# LOC106565226, Keratin, type II cytoskeletal 8-like in Salmo salar

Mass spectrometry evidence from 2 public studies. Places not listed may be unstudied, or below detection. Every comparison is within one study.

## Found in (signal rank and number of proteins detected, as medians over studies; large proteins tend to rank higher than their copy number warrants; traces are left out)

- telencephalon | no. 96 of 9700 (1 study)
- medulla oblongata | no. 290 of 9100 (1 study)
- cerebellum | no. 310 of 9300 (1 study)
- optic tectum | no. 340 of 9400 (1 study)
- skin mucus | no. 180 of 860 (1 study)